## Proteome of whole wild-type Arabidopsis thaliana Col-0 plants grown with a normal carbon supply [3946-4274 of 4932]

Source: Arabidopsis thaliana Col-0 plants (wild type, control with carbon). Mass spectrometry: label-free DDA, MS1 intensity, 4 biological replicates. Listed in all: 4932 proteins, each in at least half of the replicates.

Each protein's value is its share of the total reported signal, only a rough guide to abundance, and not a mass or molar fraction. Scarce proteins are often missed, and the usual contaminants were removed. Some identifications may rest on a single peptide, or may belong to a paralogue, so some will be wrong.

rank	gene	protein	share (ppm)	found in
3946	MYB88	Transcription factor MYB88	2.6	4/4
3947	BIG1	Brefeldin A-inhibited guanine nucleotide-exchange protein 1	2.6	4/4
3948	DBR1	Lariat debranching enzyme	2.6	4/4
3949	At5g55125	Ribosomal protein L31	2.6	4/4
3950	TGD1	Protein TRIGALACTOSYLDIACYLGLYCEROL 1, chloroplastic	2.6	4/4
3951	NUDT25	Nudix hydrolase 25	2.6	4/4
3952	NOP2C	rRNA (cytosine-C(5))-methyltransferase NOP2C	2.6	4/4
3953	At1g35190	Fe2OG dioxygenase domain-containing protein	2.6	4/4
3954	ABCI21	ABC transporter I family member 21	2.6	4/4
3955	EPSIN2	Clathrin interactor EPSIN 2	2.6	4/4
3956	FKBP16-4	Peptidyl-prolyl cis-trans isomerase FKBP16-4, chloroplastic	2.6	4/4
3957	VPS24-1	Vacuolar protein sorting-associated protein 24 homolog 1	2.6	4/4
3958	SPS2	Probable sucrose-phosphate synthase 2	2.6	4/4
3959	ALDH22A1	Aldehyde dehydrogenase 22A1	2.6	4/4
3960	CPK32	Calcium-dependent protein kinase 32	2.6	4/4
3961	At1g19690	At1g19690	2.6	4/4
3962	At4g16180	Uncharacterized protein	2.6	4/4
3963	At1g10310	NADPH-dependent pterin aldehyde reductase	2.6	4/4
3964	At4g21660	Spliceosome associated protein-like	2.6	4/4
3965	At1g64065	Late embryogenesis abundant protein At1g64065	2.6	4/4
3966	At4g08320	tetratricopeptide repeat 8	2.6	4/4
3967	TOL2	TOM1-like protein 2	2.6	4/4
3968	At4g30600	AT4g30600/F17I23_60	2.5	4/4
3969	HMGB2	High mobility group B protein 2	2.5	4/4
3970	EMB506	Ankyrin repeat domain-containing protein EMB506, chloroplastic	2.5	4/4
3971	At4g31080	LUNAPARK2.1, LUNAPARK2, LUNAPARK2.2, LUNAPARK A	2.5	4/4
3972	PPA5	Soluble inorganic pyrophosphatase 5	2.5	4/4
3973	At5g02590	Tetratricopeptide repeat (TPR)-like superfamily protein	2.5	4/4
3974	At1g56000	FAD/NAD(P)-binding oxidoreductase family protein	2.5	4/4
3975	SAT5	Serine acetyltransferase 5	2.5	4/4
3976	At3g12010	C18orf8	2.5	4/4
3977	DCL	Protein DCL homolog, chloroplastic	2.5	4/4
3978	CCB1	Protein COFACTOR ASSEMBLY OF COMPLEX C SUBUNIT B CCB1, chloroplastic	2.5	4/4
3979	AT2G46890	Oxidoreductase	2.5	4/4
3980	RRP41L	Exosome complex component RRP41-like	2.5	4/4
3981	AT4G16990.12	RESISTANCE TO LEPTOSPHAERIA MACULANS 3, TIR-NBS16	2.5	4/4
3982	At5g64380	fructose-bisphosphatase	2.5	4/4
3983	At1g28150	UPF0426 protein At1g28150, chloroplastic	2.5	4/4
3984	At3g52155	Uncharacterized protein At3g52155, chloroplastic	2.5	4/4
3985	IQD32	Protein IQ-DOMAIN 32	2.5	4/4
3986	CYP57	Peptidyl-prolyl cis-trans isomerase CYP57	2.5	2/4
3987	AT5G65530.1	Arabidopsis receptor-like cytoplasmic kinase AtRLCK VI_A3	2.5	4/4
3988	RBL15	Rhomboid-like protein 15	2.5	4/4
3989	NOP5-1	Probable nucleolar protein 5-1	2.5	4/4
3990	At3g15200	Putative pentatricopeptide repeat-containing protein At3g15200	2.5	4/4
3991	KEG	E3 ubiquitin-protein ligase KEG	2.5	4/4
3992	At4g30140	GDSL esterase/lipase At4g30140	2.5	4/4
3993	AT1G28530.1	ANGULATA 10	2.5	4/4
3994	SP1L3	Protein SPIRAL1-like 3	2.5	4/4
3995	CYP97C1	Carotene epsilon-monooxygenase, chloroplastic	2.4	4/4
3996	CJD1	Protein CHLOROPLAST J-LIKE DOMAIN 1, chloroplastic	2.4	4/4
3997	At3g55430	glucan endo-1,3-beta-D-glucosidase	2.4	4/4
3998	At2g31240	Putative kinesin light chain	2.4	4/4
3999	At5g09450	Pentatricopeptide repeat-containing protein At5g09450, mitochondrial	2.4	4/4
4000	At5g20950	Beta-D-glucan exohydrolase-like protein	2.4	4/4
4001	TIC62	Protein TIC 62, chloroplastic	2.4	4/4
4002	MCM7	DNA replication licensing factor MCM7	2.4	4/4
4003	At1g06620	1-aminocyclopropane-1-carboxylate oxidase homolog 1	2.4	4/4
4004	NDB2	External alternative NAD(P)H-ubiquinone oxidoreductase B2, mitochondrial	2.4	4/4
4005	At2g35820	Uncharacterized protein At2g35820	2.4	4/4
4006	At1g53645	Uncharacterized protein At1g53645	2.4	4/4
4007	At4g25580	CAP160 protein	2.4	4/4
4008	SRK2B	Serine/threonine-protein kinase SRK2B	2.4	4/4
4009	At3g08780	AT3g08780/F17O14_25	2.4	4/4
4010	B'ALPHA	Serine/threonine protein phosphatase 2A 57 kDa regulatory subunit B' alpha isoform	2.4	2/4
4011	At3g05180	GDSL esterase/lipase At3g05180	2.4	4/4
4012	BOLA1	Protein BOLA1, chloroplastic	2.4	4/4
4013	OFUT27	O-fucosyltransferase 27	2.4	4/4
4014	DIR14	Dirigent protein 14	2.4	4/4
4015	AT4G23820.1		2.4	4/4
4016	ELP5	Elongator complex protein 5	2.4	3/4
4017	AGAL2	Alpha-galactosidase 2	2.4	4/4
4018	NPF8.3	Protein NRT1/ PTR FAMILY 8.3	2.3	4/4
4019	At5g06830	CDK5RAP3 protein homolog	2.3	4/4
4020	PDAT1	Phospholipid:diacylglycerol acyltransferase 1	2.3	4/4
4021	PNP2	Polyribonucleotide nucleotidyltransferase 2, mitochondrial	2.3	4/4
4022	RPL10B	Large ribosomal subunit protein uL16y	2.3	4/4
4023	At2g30170	Probable protein phosphatase 2C 26	2.3	4/4
4024	At3g62290	ADP-ribosylation factor A1E	2.3	4/4
4025	PLP3B	Thioredoxin domain-containing protein PLP3B	2.3	4/4
4026	HMGB5	High mobility group B protein 5	2.3	4/4
4027	At4g24730	Manganese-dependent ADP-ribose/CDP-alcohol diphosphatase	2.3	2/4
4028	PVA11	Vesicle-associated protein 1-1	2.3	4/4
4029	At3g19950	E3 ubiquitin-protein ligase RING1-like	2.3	4/4
4030	At1g26170	ARM repeat superfamily protein	2.3	4/4
4031	At1g18720	At1g18720/F6A14_17	2.3	4/4
4032	TOR1	Microtubule-associated protein TORTIFOLIA1	2.3	4/4
4033	At5g61910	DCD (Development and Cell Death) domain protein	2.3	4/4
4034	RE	Protein RETICULATA, chloroplastic	2.3	4/4
4035	RDL5	Probable cysteine protease RDL5	2.3	4/4
4036	At1g56220	Dormancy-associated protein homolog 3	2.3	4/4
4037	CCaP3	Cytosolic calcium-binding protein 3	2.3	4/4
4038	TINY	Ethylene-responsive transcription factor TINY	2.3	4/4
4039	AT5G57860.2		2.3	4/4
4040	GSTU22	Glutathione S-transferase U22	2.3	4/4
4041	At1g07480	Uncharacterized protein	2.3	4/4
4042	TET3	Tetraspanin-3	2.3	4/4
4043	YBEY	Endoribonuclease YBEY, chloroplastic	2.3	4/4
4044	At3g33530	Transducin family protein / WD-40 repeat family protein	2.3	4/4
4045	At1g65020	At1g65020	2.3	4/4
4046	VCR	Varicose-related protein	2.2	4/4
4047	CLC-A	Chloride channel protein CLC-a	2.2	4/4
4048	PAT24	Protein S-acyltransferase 24	2.2	4/4
4049	PAE5	Pectin acetylesterase 5	2.2	4/4
4050	At2g45060	Alanine-tRNA ligase	2.2	4/4
4051	At1g42525	Cysteine proteinase superfamily protein	2.2	4/4
4052	At2g32850	non-specific serine/threonine protein kinase	2.2	4/4
4053	UBP10	Ubiquitin carboxyl-terminal hydrolase 10	2.2	4/4
4054	MitHPPK/DHPS	Folate synthesis bifunctional protein, mitochondrial	2.2	4/4
4055	JAL17	Jacalin-related lectin 17	2.2	4/4
4056	PRA1F3	PRA1 family protein F3	2.2	4/4
4057	At5g20180	Ribosomal protein	2.2	4/4
4058	ALA7	Probable phospholipid-transporting ATPase 7	2.2	4/4
4059	At1g27170	Disease resistance protein	2.2	4/4
4060	NOP2A	25S rRNA (cytosine-C(5))-methyltransferase NOP2A	2.2	4/4
4061	At1g68330	At1g68330	2.2	4/4
4062	ACA7	Putative calcium-transporting ATPase 7, plasma membrane-type	2.2	4/4
4063	CYP71B2	Cytochrome P450 71B2	2.2	4/4
4064	GLCAT14B	Beta-glucuronosyltransferase GlcAT14B	2.2	4/4
4065	UGT73C6	UDP-glycosyltransferase 73C6	2.2	4/4
4066	At3g22220	HAT transposon superfamily	2.2	4/4
4067	At4g24175	Uncharacterized protein	2.2	4/4
4068	At1g79260	Peroxynitrite isomerase Rv2717c	2.2	4/4
4069	At5g07870	HXXXD-type acyl-transferase family protein	2.1	4/4
4070	CUT1	3-ketoacyl-CoA synthase 6	2.1	4/4
4071	RDL2	Probable cysteine protease RDL2	2.1	4/4
4072	FAD7	sn-2 acyl-lipid omega-3 desaturase (ferredoxin), chloroplastic	2.1	4/4
4073	At3g15610	Serine-threonine kinase receptor-associated protein	2.1	4/4
4074	At3g09490	Uncharacterized protein	2.1	4/4
4075	At3g15260	Probable protein phosphatase 2C 39	2.1	4/4
4076	BGLU8	Beta-glucosidase 8	2.1	4/4
4077	SGPP	Haloacid dehalogenase-like hydrolase domain-containing protein Sgpp	2.1	4/4
4078	ALA3	Phospholipid-transporting ATPase 3	2.1	4/4
4079	AT1G50520.1	cytochrome P450, family 705, subfamily A, polypeptide 27	2.1	4/4
4080	At2g03640	Nuclear transport factor 2 (NTF2) family protein with RNA binding (RRM-RBD-RNP motifs) domain	2.1	4/4
4081	PHT1-1	Inorganic phosphate transporter 1-1	2.1	4/4
4082	GULLO2	L-gulonolactone oxidase 2	2.1	4/4
4083	At2g16630	FUSED OUTER CUTICULAR LEDGE1	2.1	4/4
4084	HSP18.1	18.1 kDa class I heat shock protein	2.1	4/4
4085	PLDALPHA2	Phospholipase D alpha 2	2.1	4/4
4086	RAD52-1	DNA repair RAD52-like protein 1, mitochondrial	2.1	4/4
4087	PEX5	Peroxisome biogenesis protein 5	2.1	4/4
4088	PEP	RNA-binding KH domain-containing protein PEPPER	2.1	4/4
4089	At1g72230	(thale cress) hypothetical protein	2.1	4/4
4090	At1g31850	Probable methyltransferase PMT20	2.1	4/4
4091	UBP2	Ubiquitin carboxyl-terminal hydrolase 2	2.1	4/4
4092	At1g71790	F-actin-capping protein subunit beta	2.1	4/4
4093	At5g50180	(thale cress) hypothetical protein	2.1	4/4
4094	STR15	Rhodanese-like domain-containing protein 15, chloroplastic	2.1	4/4
4095	RPS17C	Small ribosomal subunit protein eS17x	2.1	4/4
4096	At5g62930	GDSL esterase/lipase At5g62930	2.1	4/4
4097	HEMA1	Glutamyl-tRNA reductase 1, chloroplastic	2.1	4/4
4098	At1g52510	(thale cress) hypothetical protein	2.1	4/4
4099	DRT101	Phosphoacetylglucosamine mutase	2.1	4/4
4100	LRR2	Leucine-rich repeat protein 2	2.1	4/4
4101	EYA	Protein phosphatase EYA	2.1	4/4
4102	AZI1	pEARLI1-like lipid transfer protein 1	2	4/4
4103	At3g26760	Alcohol dehydrogenase-like protein	2	4/4
4104	At5g09890	nuclear Dbf2-related 8	2	4/4
4105	MSRB7	Peptide methionine sulfoxide reductase B7	2	4/4
4106	At2g03510	Expressed protein	2	4/4
4107	At3g60340	Palmitoyl-protein thioesterase 1	2	4/4
4108	SWEET11	Bidirectional sugar transporter SWEET11	2	4/4
4109	MTN2	5'-methylthioadenosine/S-adenosylhomocysteine nucleosidase	2	4/4
4110	At2g12400	Uncharacterized protein At2g12400	2	4/4
4111	TAP46	PP2A regulatory subunit TAP46	2	4/4
4112	LSM1B	Sm-like protein LSM1B	2	4/4
4113	At1g61900	Uncharacterized GPI-anchored protein At1g61900	2	4/4
4114	VAC14	Protein VAC14 homolog	2	4/4
4115	At1g09794	Cx9C motif-containing protein 4	2	4/4
4116	VPS54	Vacuolar protein sorting-associated protein 54, chloroplastic	2	4/4
4117	ATR1	NADPH--cytochrome P450 reductase 1	2	4/4
4118	ORRM2	Organelle RRM domain-containing protein 2, mitochondrial	2	4/4
4119	SSL10	Protein STRICTOSIDINE SYNTHASE-LIKE 10	2	4/4
4120	AAE1	Butanoate--CoA ligase AAE1	2	4/4
4121	NUDT14	Nudix hydrolase 14, chloroplastic	2	4/4
4122	TRX9	Thioredoxin H9	2	4/4
4123	At1g10580	Pre-mRNA-processing factor 17	2	4/4
4124	psbL	Photosystem II reaction center protein L	2	4/4
4125	At5g38020	At5g38020	2	4/4
4126	LIL3.2	Light-harvesting complex-like protein 3 isotype 2, chloroplastic	2	4/4
4127	FTSHI2	Probable inactive ATP-dependent zinc metalloprotease FTSHI 2, chloroplastic	2	4/4
4128	At1g12830	F13K23.8 protein	2	4/4
4129	STL1	Probable glycosyltransferase STELLO1	1.9	4/4
4130	CPK1	Calcium-dependent protein kinase 1	1.9	4/4
4131	TAR2	Tryptophan aminotransferase-related protein 2	1.9	4/4
4132	QUA2	Probable pectin methyltransferase QUA2	1.9	4/4
4133	FLAP1	FLUCTUATING-LIGHT-ACCLIMATION protein 1, chloroplastic	1.9	4/4
4134	AT3G11950.3		1.9	4/4
4135	At2g46560	Uncharacterized protein At2g46560	1.9	4/4
4136	PAI2	N-(5'-phosphoribosyl)anthranilate isomerase 2, chloroplastic	1.9	4/4
4137	At1g71170	Probable 3-hydroxyisobutyrate dehydrogenase-like 2, mitochondrial	1.9	4/4
4138	At1g15790	F7H2.13 protein	1.9	4/4
4139	ETFQO	Electron transfer flavoprotein-ubiquinone oxidoreductase, mitochondrial	1.9	4/4
4140	At4g37920	Uncharacterized protein At4g37920	1.9	4/4
4141	IMPA9	Importin subunit alpha-9	1.9	4/4
4142	MES17	Methylesterase 17	1.9	4/4
4143	UMK2	Probable UMP-CMP kinase 2	1.9	4/4
4144	DJA6	Chaperone protein dnaJ A6, chloroplastic	1.9	4/4
4145	PELPK1	Protein PELPK1	1.9	3/4
4146	At5g64480	At5g64480	1.9	4/4
4147	HMT3	Homocysteine S-methyltransferase 3	1.9	4/4
4148	TMK4	Receptor-like kinase TMK4	1.9	4/4
4149	COG6	Conserved oligomeric Golgi complex subunit 6	1.9	4/4
4150	At5g52580	TBC1 domain family member 15	1.9	4/4
4151	CRSP	CO(2)-response secreted protease	1.9	4/4
4152	At3g02420	AT3g02420/F16B3_5	1.9	4/4
4153	APR3	5'-adenylylsulfate reductase 3, chloroplastic	1.9	4/4
4154	AT4G14000.1		1.9	4/4
4155	BBR	E3 ubiquitin ligase BIG BROTHER-related	1.9	4/4
4156	RPS15D	Small ribosomal subunit protein uS19x	1.9	4/4
4157	RRP41	Exosome complex component RRP41 homolog	1.9	4/4
4158	APUM24	Pumilio homolog 24	1.9	4/4
4159	KAI2	Probable esterase KAI2	1.9	4/4
4160	TRI	Tropinone reductase homolog At2g29330	1.9	4/4
4161	CML49	Probable calcium-binding protein CML49	1.9	4/4
4162	AGD12	ADP-ribosylation factor GTPase-activating protein AGD12	1.9	4/4
4163	At1g02180	Ferredoxin-like protein	1.9	4/4
4164	At3g12030	Calcium load-activated calcium channel	1.9	4/4
4165	INVB	Probable alkaline/neutral invertase B	1.9	4/4
4166	At1g08940	Phosphoglycerate mutase-like protein AT74H	1.9	4/4
4167	At5g63100	S-adenosyl-L-methionine-dependent methyltransferases superfamily protein	1.9	4/4
4168	At2g14850	AT2G14850 protein	1.8	4/4
4169	GNA1	Glucosamine 6-phosphate N-acetyltransferase	1.8	4/4
4170	AT3G09530.1	exocyst subunit exo70 family protein H3	1.8	4/4
4171	CLSC5	Probable methyltransferase At1g29790	1.8	4/4
4172	HSP70-8	Heat shock 70 kDa protein 8	1.8	4/4
4173	CSLE1	Cellulose synthase-like protein E1	1.8	4/4
4174	At1g48460	Uncharacterized protein	1.8	4/4
4175	ABCG38	ABC transporter G family member 38	1.8	4/4
4176	PUMP5	Mitochondrial uncoupling protein 5	1.8	4/4
4177	MOB1B	MOB kinase activator-like 1B	1.8	4/4
4178	ALY1	THO complex subunit 4A	1.8	4/4
4179	RABA1C	Ras-related protein RABA1c	1.8	4/4
4180	AP3M	AP-3 complex subunit mu	1.8	3/4
4181	PAO	Pheophorbide a oxygenase, chloroplastic	1.8	4/4
4182	WPP1	WPP domain-containing protein 1	1.8	4/4
4183	At1g16810	(thale cress) hypothetical protein	1.8	4/4
4184	At1g35220	FAM91 carboxy-terminus protein	1.8	4/4
4185	VHA-c''2	V-type proton ATPase subunit c''2	1.8	2/4
4186	AT3G61820.1		1.8	4/4
4187	At1g63610	unknown protein	1.8	4/4
4188	TFIIS	Transcription elongation factor TFIIS	1.8	4/4
4189	At3g52470	(thale cress) hypothetical protein	1.8	4/4
4190	At1g71750	Hypoxanthine-guanine phosphoribosyltransferase	1.8	4/4
4191	UGT89B1	Flavonol 3-O-glucosyltransferase UGT89B1	1.8	4/4
4192	At4g24270	EMBRYO DEFECTIVE 140	1.7	4/4
4193	RKL1	Probable inactive receptor kinase At1g48480	1.7	4/4
4194	At3g52900	Uncharacterized protein	1.7	2/4
4195	BGAL2	Beta-galactosidase 2	1.7	4/4
4196	At5g03905	Iron-sulfur assembly protein IscA-like 2, mitochondrial	1.7	4/4
4197	RPT6B	26S proteasome regulatory subunit 8 homolog B	1.7	4/4
4198	At1g69460	Transmembrane emp24 domain-containing protein p24delta10	1.7	4/4
4199	GRF11	14-3-3-like protein GF14 omicron	1.7	4/4
4200	PNG1	Peptide-N(4)-(N-acetyl-beta-glucosaminyl)asparagine amidase	1.7	4/4
4201	GMII	Alpha-mannosidase 2	1.7	4/4
4202	THA8	Protein THYLAKOID ASSEMBLY 8, chloroplastic	1.7	4/4
4203	EIF4B1	Eukaryotic translation initiation factor 4B1	1.7	4/4
4204	GSTF12	Glutathione S-transferase F12	1.7	4/4
4205	At1g16700	NADH dehydrogenase [ubiquinone] iron-sulfur protein 8-B, mitochondrial	1.7	4/4
4206	At5g45920	GDSL esterase/lipase At5g45920	1.7	4/4
4207	At1g21080	At1g21080/T22I11_9	1.7	4/4
4208	HEI10	E3 ubiquitin-protein ligase CCNB1IP1 homolog	1.7	4/4
4209	AT5G06260.1	oxidation resistance 3	1.7	4/4
4210	At2g30880	Uncharacterized protein At2g30880	1.7	4/4
4211	ycf2-A	Protein Ycf2	1.7	4/4
4212	At3g13940	DNA binding / DNA-directed RNA polymerase	1.7	4/4
4213	NUP205	Nuclear pore complex protein NUP205	1.7	4/4
4214	PH1	Pleckstrin homology domain-containing protein 1	1.7	4/4
4215	ABCB4	ABC transporter B family member 4	1.7	4/4
4216	UBC3	Ubiquitin-conjugating enzyme E2 3	1.7	4/4
4217	AOC3	Allene oxide cyclase 3, chloroplastic	1.7	4/4
4218	RRP46	Exosome complex exonuclease RRP46 homolog	1.7	4/4
4219	AT5G40510.2		1.7	4/4
4220	RANBPM	Ran-binding protein M homolog	1.7	4/4
4221	PAP12	Fe(3+)-Zn(2+) purple acid phosphatase 12	1.7	4/4
4222	At1g28600	GDSL esterase/lipase At1g28600	1.7	4/4
4223	CYP705A5	Cytochrome P450 705A5	1.7	4/4
4224	At4g14600	Bet1-like protein At4g14600	1.7	4/4
4225	At3g58530	F-box protein At3g58530	1.7	4/4
4226	SF1	Splicing factor-like protein 1	1.7	4/4
4227	FLA11	Fasciclin-like arabinogalactan protein 11	1.6	4/4
4228	At5g14240	Uncharacterized protein At5g14240	1.6	4/4
4229	At3g11230	Protein yippee-like At3g11230	1.6	4/4
4230	LTPG31	Non-specific lipid transfer protein GPI-anchored 31	1.6	4/4
4231	At2g18400	Putative ribosomal protein L6	1.6	4/4
4232	PHT4;4	Ascorbate transporter, chloroplastic	1.6	4/4
4233	At3g21360	Clavaminate synthase-like protein At3g21360	1.6	2/4
4234	CTL1	Chitinase-like protein 1	1.6	4/4
4235	COG2	Conserved oligomeric Golgi complex subunit 2	1.6	4/4
4236	CSLB2	Cellulose synthase-like protein B2	1.6	4/4
4237	UBA2C	UBP1-associated protein 2C	1.6	3/4
4238	UGT72D1	UDP-glycosyltransferase 72D1	1.6	4/4
4239	P58IPK	DnaJ protein P58IPK homolog	1.6	4/4
4240	AMSH3	AMSH-like ubiquitin thioesterase 3	1.6	4/4
4241	At5g03370	acylphosphatase	1.6	4/4
4242	DEGP8	Protease Do-like 8, chloroplastic	1.6	4/4
4243	CERK1	Chitin elicitor receptor kinase 1	1.6	3/4
4244	AHP5	Histidine-containing phosphotransfer protein 5	1.6	4/4
4245	HPCA1	Leucine-rich repeat receptor protein kinase HPCA1	1.6	4/4
4246	At1g14345	NAD(P)-linked oxidoreductase superfamily protein	1.6	2/4
4247	ACL5	Thermospermine synthase ACAULIS5	1.6	4/4
4248	At4g28210	embryo defective 1923	1.6	4/4
4249	AT1G19740.1	Lon domain-containing protein 1	1.6	4/4
4250	HCF107	Protein high chlorophyll fluorescent 107	1.6	4/4
4251	FKBP53	Peptidyl-prolyl cis-trans isomerase FKBP53	1.6	4/4
4252	TOPP4	Serine/threonine-protein phosphatase PP1 isozyme 4	1.6	4/4
4253	At2g28450	Zinc finger CCCH domain-containing protein 24	1.6	4/4
4254	CBP60B	Calmodulin-binding protein 60 B	1.6	4/4
4255	At3g07460	Transmembrane protein	1.6	4/4
4256	PER23	Peroxidase 23	1.6	3/4
4257	AT5G50530.1		1.6	4/4
4258	GC1	Epimerase family protein SDR39U1 homolog, chloroplastic	1.6	4/4
4259	At1g45110	Tetrapyrrole methylase domain-containing protein	1.6	3/4
4260	BRN1	RNA-binding protein BRN1	1.5	4/4
4261	At2g36360	AT2G36360 protein	1.5	4/4
4262	At4g28940	Phosphorylase superfamily protein	1.5	4/4
4263	VPS52	Vacuolar protein sorting-associated protein 52 A	1.5	4/4
4264	TAAC	Thylakoid ADP,ATP carrier protein, chloroplastic	1.5	4/4
4265	ALF4	Aberrant root formation protein 4	1.5	4/4
4266	At2g13440	Glucose-inhibited division family A protein	1.5	4/4
4267	At3g08860	Alanine--glyoxylate aminotransferase 2 homolog 3, mitochondrial	1.5	3/4
4268	At1g22510	E3 ubiquitin-protein ligase RNF170	1.5	4/4
4269	At3g21215	RRM domain-containing protein	1.5	4/4
4270	ALIS3	ALA-interacting subunit 3	1.5	3/4
4271	RTNLB4	Reticulon-like protein B4	1.5	4/4
4272	At1g76760	Thioredoxin Y1, chloroplastic	1.5	4/4
4273	NUP85	Nuclear pore complex protein NUP85	1.5	4/4
4274	NUDT20	Nudix hydrolase 20, chloroplastic	1.5	4/4